Title: UNC119B – GMP_PDE_delta domain-containing protein, Gallus gallus

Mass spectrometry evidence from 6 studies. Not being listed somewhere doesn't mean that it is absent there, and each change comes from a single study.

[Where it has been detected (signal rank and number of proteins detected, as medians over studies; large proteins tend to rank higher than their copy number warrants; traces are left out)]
chondrogenic micromass culture: no. 1800 of 5900 (1 study)
bursa of Fabricius (Gallus gallus with Reticuloendotheliosis virus): no. 2400 of 5600 (1 study)
brain: no. 2700 of 6300 (1 study)
DT40 cells: no. 2500 of 5100 (2 studies, 2200 to 2800)
midbrain: no. 3100 of 5800 (1 study)

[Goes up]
chondrogenic micromass cultures from chicken embryonic limb bud chondroprogenitor cells; day 15 vs day 1 of chondrogenic culture: 1.7× (n=3)
chondrogenic micromass cultures from chicken embryonic limb bud chondroprogenitor cells; day 6 vs day 1 of chondrogenic culture: 1.7× (n=3)